Mus musculus Crb2 Protein crumbs homolog 2

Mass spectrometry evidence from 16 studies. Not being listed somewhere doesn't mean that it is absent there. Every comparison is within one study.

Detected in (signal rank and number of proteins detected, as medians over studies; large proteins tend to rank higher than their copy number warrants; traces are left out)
• kidney glomerulus; #970 of 8800 (1 study)
• glomerulus; #1700 of 6200 (4 studies, 1400 to 2700)
• glomeruli; #2400 of 9700 (1 study)
• podocytes; #1800 of 3500 (1 study)
• retina; #3200 of 7300 (3 studies, 3200 to 3700)
• brain endothelial cells; #2600 of 4300 (1 study)
• lung fibroblasts; #3900 of 7100 (1 study)
• cortical astrocytes; #4200 of 6500 (1 study)
• anterior presomitic mesoderm; #4900 of 7500 (1 study)
• posterior presomitic mesoderm; #5000 of 7400 (1 study)
• somites; #5200 of 7500 (1 study)

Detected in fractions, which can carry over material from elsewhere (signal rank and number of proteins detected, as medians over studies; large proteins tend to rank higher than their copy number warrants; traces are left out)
• embryonic fibroblasts, cell surface; #71 of 570 (1 study)
• retina photoreceptor segments, photoreceptor segments; #870 of 3000 (1 study)

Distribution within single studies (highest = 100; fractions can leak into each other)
• fractions of neural stem cells: nucleus 100, whole 65, cytosol 31

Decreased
• anti-THSD7A IgG vs control IgG, in wild-type mice [isolated glomeruli of mice]: 2-fold (n=7)
• osmotic stress (sucrose 450 mosm/L, 24 h) vs control medium, both mock transfected [mouse embryonic fibroblast (MEF) cells]: 1.8-fold (n=5)
• osmotic stress (sucrose 450 mosm/L, 24 h) vs control medium, both Bpgm knockdown [mouse embryonic fibroblast (MEF) cells]: 2.1-fold (n=5)

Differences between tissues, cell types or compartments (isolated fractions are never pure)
• nucleus vs whole cell input [mouse neural stem cells]: 1.6-fold higher (n=4)
• nucleus vs cytosol [mouse neural stem cells]: 3.1-fold higher (n=4)
• podocytes vs endothelial cells [Mus musculus]: quantified only in podocyte (n=5)

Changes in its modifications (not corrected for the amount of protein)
• S1256 phosphorylation (Q80YA8): 32 °C vs 37 °C, both in 350 mOsm/l medium [quiescent primary lung fibroblasts from mice, grown to confluence in culture]: 1.8-fold higher (n=2)